# Myeloid cell nuclear differentiation antigen-like protein (Mndal) in Mus musculus

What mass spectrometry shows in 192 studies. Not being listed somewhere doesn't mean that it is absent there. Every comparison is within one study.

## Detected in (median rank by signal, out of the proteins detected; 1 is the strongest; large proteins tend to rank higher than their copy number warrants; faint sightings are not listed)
  spinal cord macrophages — no. 170 of 8400 (1 study)
  spleen B cells — no. 280 of 5900 (2 studies, 240 to 330)
  B cells — no. 320 of 6000 (3 studies, 210 to 340)
  glomerular endothelial cells — no. 340 of 4000 (1 study)
  mesangial cells — no. 370 of 3500 (1 study)
  marginal zone B cells — no. 480 of 4900 (1 study)
  splenic marginal zone B cells — no. 480 of 4900 (1 study)
  naive CD8+ T cells — no. 500 of 4700 (2 studies, 250 to 740)
  CD4+ T cells — no. 600 of 6600 (8 studies, middle half 520 to 1100)
  splenic CD4+ T cells — no. 330 of 1700 (1 study)
  peritoneal exudate cells — no. 580 of 4700 (1 study)
  T cells — no. 610 of 5100 (4 studies, 440 to 2600)
  activated B cells — no. 800 of 7800 (2 studies, 730 to 860)
  dendritic cells — no. 210 of 560 (1 study)
  bone marrow inflammatory monocytes — no. 760 of 6700 (1 study)
  bone marrow pro/pre-B cells — no. 640 of 4200 (1 study)
  hematopoietic stem cells — no. 720 of 5100 (2 studies, 480 to 960)
  activated CD4+ T cells — no. 720 of 4600 (2 studies, 660 to 770)
  natural killer cells — no. 770 of 4600 (2 studies, 660 to 880)
  spleen — no. 1000 of 7000 (10 studies, middle half 660 to 2400)
  splenic red pulp macrophages — no. 1000 of 6400 (1 study)
  AML cells — no. 1000 of 5600 (1 study)
  naive CD4+ T cells — no. 820 of 3500 (4 studies, 460 to 1300)
  T-cell blasts — no. 930 of 4100 (1 study)
  blood myeloid cells — no. 1100 of 6000 (1 study)
  lymph node T cells — no. 1200 of 7000 (1 study)
  cortical GFP-negative cells — no. 1100 of 4700 (1 study)
  microglia — no. 1400 of 7400 (3 studies, 1200 to 4900)
  CD8+ T cells — no. 1300 of 6600 (13 studies, middle half 1000 to 2000)
  thymus — no. 1500 of 7900 (2 studies, 1300 to 1700)
  preMegE bone marrow progenitors — no. 1100 of 4200 (1 study)
  MutuDC cells — no. 1400 of 6400 (1 study)
  Hoxb8-FL cells — no. 890 of 2600 (1 study)
  hematopoietic progenitor cells — no. 1500 of 6600 (1 study)
  liver endothelial cells — no. 1200 of 4100 (1 study)
  peritoneal macrophages — no. 1500 of 6800 (1 study)
  heart endothelial cells — no. 540 of 820 (1 study)
  pre-B cells — no. 1100 of 3000 (2 studies, 720 to 1400)
  ovary — no. 1500 of 5900 (1 study)
  peritoneal mast cells — no. 1400 of 4700 (1 study)
  BMA3.1A7 cells — no. 1500 of 5500 (1 study)
  glomerulus — no. 1500 of 5100 (4 studies, 1300 to 1800)
  γδT17 cells — no. 1700 of 6100 (1 study)
  glomeruli — no. 2100 of 9700 (1 study)
  ML-1 cells — no. 1800 of 7000 (1 study)
  visceral adipose tissue — no. 2100 of 8700 (1 study)
  bone marrow-derived macrophages — no. 1800 of 6200 (8 studies, middle half 1600 to 2400)
  RAW264.7 cells — no. 1600 of 4900 (5 studies, 580 to 2900)
  blood progenitor cells — no. 2200 of 8300 (1 study)
  RAW264.7 cells (Mus musculus with Streptococcus suis) — no. 1300 of 2800 (1 study)
  preCFU-E bone marrow progenitors — no. 1600 of 4400 (1 study)
  kidney glomerulus — no. 2400 of 8800 (1 study)
  lineage-negative bone marrow cells — no. 1600 of 4000 (1 study)
  liver sinusoidal endothelial cells — no. 2100 of 6500 (1 study)
  J774A.1 cells — no. 2100 of 5900 (1 study)
  cytotoxic T cells — no. 2200 of 6600 (5 studies, 2000 to 2600)
  IMG microglial cells — no. 2400 of 7700 (2 studies, 2300 to 2600)
  induced regulatory T cells — no. 1700 of 3800 (1 study)
  immortalized bone marrow-derived macrophages — no. 1900 of 4300 (4 studies, 950 to 2400)
  Hepa 1-6 cells — no. 2600 of 7800 (1 study)
  diaphragm — no. 2400 of 6100 (1 study)
  subcutaneous adipose tissue — no. 2400 of 6200 (2 studies, 2300 to 2600)
  tendon — no. 2000 of 3600 (1 study)
  muscle stem cells — no. 2500 of 5900 (2 studies, 2000 to 3000)
  bone marrow — no. 2600 of 6200 (3 studies, 1800 to 3800)
  BV-2 cells — no. 2600 of 6100 (2 studies, 2300 to 3000)
  Th2 cells — no. 2900 of 7200 (1 study)
  lung — no. 2700 of 6000 (14 studies, middle half 1800 to 3500)
  preosteoclasts — no. 2600 of 5600 (1 study)
  epididymal white adipose tissue — no. 2500 of 4800 (1 study)
  lung tumor — no. 2700 of 5500 (1 study)
  NIH-3T3 cells — no. 3000 of 6800 (1 study)
  brown adipose tissue — no. 2900 of 6100 (3 studies, 2500 to 3800)
  heart — no. 2900 of 5900 (7 studies, 2300 to 4300)
  cardiomyocytes — no. 2900 of 5800 (2 studies, 2600 to 3200)
  immortalized macrophages — no. 2700 of 4900 (1 study)
  macrophages — no. 2900 of 5500 (2 studies, 2100 to 3600)
  liver-recruited macrophages — no. 2700 of 4600 (1 study)
  small intestine — no. 2900 of 5200 (1 study)
  calvaria — no. 2700 of 4600 (1 study)
  skeletal muscle — no. 2500 of 3700 (1 study)
  subcutaneous white adipose tissue — no. 3200 of 6100 (1 study)
  bone marrow monocytes — no. 2600 of 4100 (1 study)
  gonadal white adipocytes — no. 3700 of 7600 (1 study)
  blood basophils — no. 2600 of 3700 (1 study)
  bEnd.3 cells — no. 3200 of 5600 (1 study)
  colon — no. 4000 of 8200 (2 studies, 4000 to 4100)
  gonadal adipose tissue — no. 3700 of 6400 (1 study)
  adipose tissue — no. 3900 of 6500 (1 study)
  heart left ventricle — no. 3500 of 5100 (1 study)
  brain endothelial cells — no. 4000 of 6400 (2 studies, 2900 to 5000)
  pancreas — no. 4500 of 7900 (1 study)
  liver — no. 4100 of 6700 (16 studies, middle half 3300 to 4600)
  femur — no. 4100 of 6200 (1 study)
  forearm bone — no. 4100 of 6400 (1 study)
  dorsal root ganglion — no. 4900 of 8800 (2 studies, 4400 to 5300)
  mammary xenograft tumor (Homo sapiens with Mus musculus) — no. 4700 of 8100 (1 study)
  neuroblastoma tumor — no. 4800 of 8200 (2 studies, 3700 to 5900)
  Th17 cells — no. 4200 of 6000 (1 study)
  pelvis — no. 4200 of 6100 (1 study)
  cultured microglia — no. 4600 of 7000 (1 study)
  jejunum — no. 4800 of 7600 (2 studies, 2800 to 6700)
  kidney — no. 4900 of 8100 (4 studies, 3300 to 6000)
  embryonic fibroblasts — no. 4800 of 7600 (2 studies, 3500 to 6100)
  hepatoma cells — no. 5300 of 8600 (1 study)
  thoracic aorta — no. 5400 of 7900 (1 study)

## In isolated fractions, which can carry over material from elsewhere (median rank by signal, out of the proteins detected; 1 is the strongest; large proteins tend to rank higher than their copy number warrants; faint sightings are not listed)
  induced regulatory T cells, cell surface — no. 260 of 2400 (1 study)

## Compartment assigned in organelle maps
  nucleus — liver

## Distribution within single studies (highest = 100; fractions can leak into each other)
  lung 100, spleen 82, subcutaneous white adipose tissue 68, small intestine 67, down to large intestine 26

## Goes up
  GATA-2 -77 enhancer mutant vs wild type [FACS-sorted blood progenitor cells from mice]: 2-fold (n=3)
  LPS (10 ng/ml, 24 h) vs untreated [bone marrow-derived macrophages differentiated in vitro with M-CSF from C57BL/6J mice]: 1.6-fold (n=4)
  high-fat diet vs normal chow diet [interscapular brown adipose tissue of mice]: 1.5-fold (n=4)
  PD184352 (2 uM) vs no inhibitor, both GP33-stimulated for 24 h [CD8 T cells sorted from lymph nodes of P14 TCR-transgenic mice after in vitro peptide stimulation]: 1.9-fold (n=3)
  LPS (24 h) vs untreated, in wild type cells [immortalized adult-derived mouse microglial (IMG) cells]: 1.8-fold (n=3)
  LPS (24 h) vs untreated, in Kdm5b knockout cells [immortalized adult-derived mouse microglial (IMG) cells]: 1.7-fold (n=3)
  liver-specific Uox knockout vs control [kidney of mice with hepatocyte-specific Uox deletion and control mice]: 2-fold (n=6)
  AML1-ETO-driven vs MLL-AF9-driven leukemia [leukemia stem cell-enriched GFP+Kit+ bone marrow cells from mice transplanted with LSK cells transduced with an oncogene]: 8.9-fold (n=4)
  Slc6a6 (TauT) knockout vs wild type [Lin-negative leukemia stem cells sorted from spleens of leukemic mice]: 6.6-fold (n=5)
  CDAHFD vs regular chow [liver of mice]: 1.5-fold (n=6)
  CCl4 vs olive oil control [liver of male C57BL/6 mice]: 1.8-fold (n=3)
  advanced NASH (fibrotic) vs normal [liver of mice]: 1.7-fold (n=8)
  Ndufs4 knockout vs non-targeting control [allograft tumors of mouse melanoma cells grown in C57BL/6 mice]: 2.1-fold (n=4)
  CpG vs mock [MutuDC dendritic cell line from mouse]: 1.6-fold (n=3)
  cerulein-induced acute pancreatitis vs sham [pancreas of mice]: 2.4-fold (n=6)
  IFN-γ and LPS (24 h) vs untreated [mouse RAW264.7 macrophage cell line]: 2.9-fold (n=3, technical repeats)
  IFN-γ activation vs resting [phagosomes isolated from RAW264.7 mouse macrophages]: 2.1-fold (n=3)
  LPS vs untreated, in ROSA control knockout cells [RAW264.7-Dox-Cas9 mouse macrophage cells with Cas9 induced by doxycycline]: 2.8-fold (n=3)
  high-fat diet, L-NAME and chronic hypoxia vs standard chow diet [right ventricle of adult mice]: 1.7-fold (n=4)
  chronic hypoxia vs standard chow diet (normoxia) [right ventricle of adult mice]: 1.5-fold (n=4)
  chronic hypoxia added to high-fat diet and L-NAME vs high-fat diet and L-NAME alone [right ventricle of adult mice]: 1.8-fold (n=5)
  4 weeks vs 1 week of age [spleen of C57BL/6J mice]: 3.4-fold (n=10)

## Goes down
  LPS + IL-4 stimulation vs naive [primary B cells from mouse lymph nodes, activated in culture]: 1.6-fold (n=3)
  activated vs naive [primary B cells from mouse lymph nodes]: 1.9-fold (n=3)
  TLR9 ligand added vs none, in wild-type B cells stimulated with anti-IgM and anti-CD40 [splenic CD23+ B cells from mice, purified and stimulated in vitro]: 1.5-fold (n=4)
  TLR9 ligand added vs none, in Rock1 knockout B cells stimulated with anti-IgM and anti-CD40 [splenic CD23+ B cells from mice, purified and stimulated in vitro]: 1.6-fold (n=4)
  anti-CD40 + IL-4 (40 h) vs naive [B cells purified from lymph nodes of adult C57BL/6 mice]: 2.5-fold (n=3)
  anti-IgM (40 h) vs naive [B cells purified from lymph nodes of adult C57BL/6 mice]: 1.8-fold (n=3)
  anti-IgM + anti-CD40 (40 h) vs naive [B cells purified from lymph nodes of adult C57BL/6 mice]: 2-fold (n=3)
  anti-IgM + anti-CD40 + IL-4 (40 h) vs naive [B cells purified from lymph nodes of adult C57BL/6 mice]: 2.2-fold (n=3)
  anti-IgM + IL-4 (40 h) vs naive [B cells purified from lymph nodes of adult C57BL/6 mice]: 2.6-fold (n=3)
  Compound 27 Elovl1 inhibitor (7 days) vs vehicle [membrane fraction of bone marrow cells from INR leukemic mice co-cultured with bone marrow endothelial cells]: 1.6-fold (n=3)
  FOXK1 overexpression vs empty vector, both activated with CD3/CD28 for 24 h [primary CD4+ T cells from mice transduced with a Foxk1 vector vs primary CD4+ T cells from mice transduced with an empty vector]: 1.6-fold (n=4)
  CD3/CD28 activation for 48 h vs non-stimulated, empty vector [primary CD4+ T cells from mice transduced with an empty vector]: 2.5-fold (n=4)
  CD3/CD28 stimulation for 48 h vs not stimulated, Foxk1 knockout [CD8+ T cells from wild-type mice]: 2.5-fold (n=4)
  CCDC134 knockout vs control sgRen [Hoxb8-immortalized myeloid progenitors from C57BL/6 mice differentiated into macrophages in culture]: 1.7-fold (n=4)
  NPLC0393 vs no NPLC0393, both with CCl4 [liver of male C57BL/6 mice]: 1.4-fold (n=3)
  450 mOsm/l medium vs 350 mOsm/l control, both at 37 °C [quiescent primary lung fibroblasts from mice, grown to confluence in culture]: 1.5-fold (n=2)
  24 h activation with anti-CD3/CD28 vs resting, young mice [naive CD4+ T cells purified from spleens of mice]: 2.4-fold (n=3)
  activated (CD11a-positive) vs control (CD11a-negative) CD4+ T cells, in P2rx7 knockout mice [flow-sorted splenic CD4+ T cells from Plasmodium chabaudi-infected mice at day 6 of infection]: 1.7-fold (n=3)

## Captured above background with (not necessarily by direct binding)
  anti-beta-catenin pull-down vs IgG control pull-down, in wild-type cells [BCR-ABL1 transformed mouse pre-B leukemia cells expressing Ikzf1 and Ikzf3 (non-targeting control CRISPR), anti-beta-catenin pull-downs vs BCR-ABL1 transformed mouse pre-B leukemia cells expressing Ikzf1 and Ikzf3 (non-targeting control CRISPR), anti-IgG control pull-downs]: quantified only in WT beta-catenin IP (n=3)
  anti-beta-catenin pull-down vs IgG control pull-down, in Ikzf1/Ikzf3 knockout cells [BCR-ABL1 transformed mouse pre-B leukemia cells with Ikzf1 and Ikzf3 dual CRISPR knockout, anti-beta-catenin pull-downs vs BCR-ABL1 transformed mouse pre-B leukemia cells with Ikzf1 and Ikzf3 dual CRISPR knockout, anti-IgG control pull-downs]: quantified only in KO beta-catenin IP (n=3)
  anti-beta-catenin pull-down vs control IgG [immunoprecipitates from BCR-ABL1-transformed mouse pre-B leukemia cells with inducible beta-catenin stabilization]: quantified only in beta-catenin IP (n=3)

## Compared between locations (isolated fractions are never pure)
  MoVes vs small EVs [extracellular vesicles from mouse 4T1 breast cancer cells]: 3.8-fold higher (n=3)
  MoVes vs large EVs [extracellular vesicles from mouse 4T1 breast cancer cells]: 2.8-fold higher (n=3)
  isolated brain endothelial cells vs full brain tissue [Mus musculus]: quantified only in Brain endothelial cells (n=4)
  cTECs vs mTECs [Mus musculus]: 1.5-fold lower (n=3)
  pDC vs cDC1 [Mus musculus]: 1.7-fold higher (n=4)
  podocytes vs endothelial cells [Mus musculus]: 40-fold lower (n=5)
  preCFU-E vs preMegE, both wild type [Mus musculus]: 1.9-fold lower (n=3)
  TIS vs parental cell lysate [Mus musculus T-cell blasts]: 72-fold lower (n=3)
  exosomes vs parental cell lysate [Mus musculus T-cell blasts]: 14-fold lower (n=3)

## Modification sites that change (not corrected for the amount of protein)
  T232 phosphorylation (D0QMC3): HBSS starvation (1 h) vs fed DMEM, in ULK1-re-expressing cells [ULK1/ULK2 double knockout mouse embryonic fibroblasts]: 4.7-fold lower (n=5)